## CHLRE_07g330750v5 Pherophorin domain-containing protein in Chlamydomonas reinhardtii

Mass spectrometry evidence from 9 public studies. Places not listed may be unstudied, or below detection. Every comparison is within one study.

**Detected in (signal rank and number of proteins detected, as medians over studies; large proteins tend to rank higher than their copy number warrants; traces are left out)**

cultured cells: #1500 of 3100 (8 studies, middle half 1300 to 1800)

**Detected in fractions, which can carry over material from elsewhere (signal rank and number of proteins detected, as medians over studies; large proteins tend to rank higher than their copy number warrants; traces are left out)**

cultured cells, extracellular vesicles: #30 of 1400 (1 study)

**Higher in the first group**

very low CO2 (24 h) vs high CO2, in wild type [Chlamydomonas reinhardtii CC-4349 cells grown photoautotrophically]: 1.6× (n=6)